Proteins of centrosomes isolated from untreated human KE-37 T-lymphoblastic leukemia cells (rows 1–300 of 3008)

KE-37 is a human cell line derived from precursor T-cell acute lymphoblastic leukemia that grows in suspension. Centrosomes were isolated from untreated cells, and their proteins were separated by gel electrophoresis and identified by mass spectrometry. These untreated cells were the starting point of a time course in which the NEDD8-activating enzyme inhibitor MLN4924 was used to block degradation of the kinase PLK4 and so drive new centriole assembly.

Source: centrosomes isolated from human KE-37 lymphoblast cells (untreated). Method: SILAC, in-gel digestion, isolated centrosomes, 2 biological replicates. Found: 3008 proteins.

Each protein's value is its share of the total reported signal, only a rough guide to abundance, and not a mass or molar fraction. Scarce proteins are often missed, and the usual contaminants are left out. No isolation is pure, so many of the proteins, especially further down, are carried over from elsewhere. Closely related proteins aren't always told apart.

gene name,abundance (%)
ACTG1,12
TUBA1B,3.8
CROCC,3.6
EEF1A1/EEF1A1P5,2.8
CNTRL,2.2
TUBB4B,2
CEP250,1.8
PRDX1,1.7
HSP90AB1/HSP90AB3P,1.3
AKNA,1.3
CEP128,1.3
HSPA8,1.2
AKAP9,1.2
GAPDH,1.1
TUBB,1.1
PKM,0.94
NIN,0.93
CEP135,0.84
MYH9,0.83
RACGAP1,0.75
PCNT,0.73
ODF2,0.68
CIT,0.67
CDK5RAP2,0.65
KIF23,0.63
HSP90AA1,0.61
CFL1,0.53
RPS27A/UBA52/UBB/…,0.53
CORO1A,0.52
PGK1,0.51
CEP152,0.5
HNRNPM,0.48
MYO1G,0.45
CCT3,0.44
PFN1,0.43
EIF4A1,0.42
DYNC1H1,0.42
KIF14,0.42
CKAP5,0.42
PPIA,0.39
PRKAR2A,0.37
HNRNPA2B1,0.35
H2BC14/H2BC15/H2BC9/…,0.34
CEP57,0.34
LMNB1,0.34
EEF2,0.34
ATP5F1B,0.33
CEP63,0.32
CCT8,0.32
TUBG1,0.31
CEP350,0.31
CEP43,0.31
SLC25A5,0.3
GOLGA3,0.3
ARHGDIB,0.29
RPS9,0.29
LUC7L2/FMC1,0.29
PRDX2,0.28
HNRNPK,0.27
ATP5F1A,0.26
HSPD1,0.25
TRIM28,0.25
MDM1,0.25
H4C1,0.25
CEP120,0.24
PRKACA,0.23
GART,0.23
CCT2,0.23
NPM1,0.22
RPS3,0.21
CEP192,0.2
YWHAE,0.2
RPL6,0.2
CCT4,0.2
IQGAP1,0.19
HNRNPU,0.19
HNRNPH1,0.19
TUBGCP2,0.19
RAC2,0.19
RPS4X,0.19
CCT6A,0.19
HNRNPC,0.19
PHGDH,0.18
SFPQ,0.18
AHCY,0.18
ENO1,0.17
FLNA,0.17
RPS16,0.17
RPL3,0.17
H3C15/H3-4/H3C1/…,0.17
PRKDC,0.17
RPL7,0.17
PCM1,0.17
ALMS1,0.16
RPL10A,0.16
RAN,0.16
CLIC1,0.16
RPSA,0.16
SEPTIN9,0.16
RUVBL2,0.16
ALDOA,0.16
TUBGCP3,0.15
YWHAZ,0.15
NEDD1,0.15
HSPA9,0.15
SPTAN1,0.15
LCK,0.15
RPL13,0.15
PRC1,0.15
CCT7,0.15
TCP1,0.15
RPS18,0.15
VDAC1,0.14
TLN1,0.14
CLTC,0.14
VIM,0.14
RAB1B/RAB1C,0.14
PABPC1/PABPC3,0.13
WDR1,0.13
PIBF1,0.13
NEK2,0.13
RPLP0/RPLP0P6,0.13
LDHA,0.13
CCT5,0.13
RPL7A,0.13
RPS2,0.13
RAP1B/RAP1BL,0.13
PPP2R1A,0.13
RPS3A,0.12
DOCK2,0.12
SEPTIN1,0.12
TUFM,0.12
NSF,0.12
ARF1/ARF3,0.12
RPL4,0.12
NONO,0.12
DDX46,0.12
RPL27,0.12
CEP83,0.12
RPL8,0.12
CEP89,0.12
NCL,0.12
CDK1,0.12
EIF5A/EIF5AL1,0.11
PCBP2,0.11
RUVBL1,0.11
SYNCRIP,0.11
RPL13A,0.11
HAUS1,0.11
KPNB1,0.11
SPICE1,0.11
RPS11,0.11
RPS15A,0.1
PRKAR2B,0.1
CEP68,0.1
UBA1,0.1
DARS1,0.1
POC5,0.1
RPL32,0.1
RPL11,0.099
MSN,0.099
RPL35A,0.099
CSNK2A1/CSNK2A3,0.098
GNAI2/GNAI1,0.097
DDX3X,0.097
MYH10,0.095
HSPH1,0.094
KIF4A/KIF4B,0.093
CNTROB,0.093
MYL6,0.092
PHB2,0.092
RPL18,0.091
SEPTIN7,0.09
HNRNPA1/HNRNPA1L2,0.09
DCTN2,0.09
IMPDH2,0.089
DIAPH1,0.089
SRSF3,0.089
CEP41,0.087
H2AC14/H2AC12/H2AJ/…,0.087
RPL26,0.087
C9orf78,0.086
IMMT,0.085
NME7,0.085
PHB1,0.084
RPS13,0.084
FERMT3,0.084
PFKP,0.084
PSMD11,0.084
RPS7,0.083
IDH2,0.083
PSMD2,0.083
CETN3,0.083
CEP55,0.082
RALY,0.082
LDHB,0.082
HAUS4,0.082
DCTN1,0.082
ARF6,0.081
TBC1D31,0.081
RPL23,0.081
ATIC,0.081
RPL10,0.081
PTPRC,0.081
OFD1,0.081
YARS1,0.08
LRRC45,0.08
ACTA1/ACTC1/ACTG2/…,0.08
GNB1,0.08
CEP290,0.079
LCP1,0.078
RAB11B/RAB11A,0.077
RPL12,0.076
PSMD3,0.076
MTHFD1,0.076
DDX39B,0.075
ACTR1A,0.075
RPL19,0.075
STIP1,0.074
DHX9,0.073
ETFA,0.073
SCLT1,0.072
RPS8,0.072
RPL31,0.071
FASN,0.07
POC1B,0.07
U2AF1,0.07
DPYSL2,0.07
RPL23A,0.069
DDX17,0.069
CSK,0.069
HSPA6,0.069
SASS6,0.069
CD48,0.068
RPL28,0.066
RPL18A,0.066
SPTBN1,0.066
RPS25,0.065
RPL15,0.065
CAPZA1,0.064
RNF213,0.063
RPL14,0.062
RACK1,0.062
HAUS8,0.061
EDC4,0.061
POLA1,0.06
HNRNPA0,0.059
PSMD6,0.059
ARPC4,0.059
PPP1CA,0.059
RPS6,0.058
H1-2,0.058
ZAP70,0.058
PSMD13,0.057
NUDT21,0.057
ARPC2,0.057
DOCK8,0.057
VDAC2,0.057
RPL30,0.057
MYL12A/MYL12B/MYL9,0.056
GMFG,0.056
CEP164,0.055
PSMD7,0.055
APRT,0.055
RPL34,0.054
FMNL1,0.054
RPL35,0.054
PPP2R3C,0.053
PDCD6,0.053
ELAVL1,0.053
NNT,0.053
TRAF5,0.052
PCBP1,0.052
ACLY,0.052
SMC2,0.052
VCP,0.052
TAGLN2,0.052
PPP2CA,0.051
TCHP,0.051
VDAC3,0.051
PCNA,0.051
RPS20,0.051
PTBP1,0.051
SND1,0.05
CEP85,0.05
GCN1,0.05
KCNAB2,0.05
ETFB,0.05
UBASH3A,0.05
BZW1,0.05
PGD,0.049
MATR3,0.049
RPS23,0.049
DNAJA1,0.049
CEP78,0.048
HSPA1A/HSPA1B,0.048
RPL5,0.048
CEP85L,0.047
RPL17,0.047
RTTN,0.047

Many of the highest-ranked proteins are centrosomal scaffold, linker and appendage components, among them rootletin, centriolin, CEP250, ninein, pericentrin, CDK5RAP2, CEP135, CEP152 and ODF2, together with γ-tubulin. The cytokinesis and midbody proteins RACGAP1, KIF23, citron kinase and KIF14 also rank high and likely co-purify with the centrosomes. The preparation is not pure: abundant cytoplasmic proteins such as actin, tubulins, EEF1A1, GAPDH and heat shock proteins are also prominent.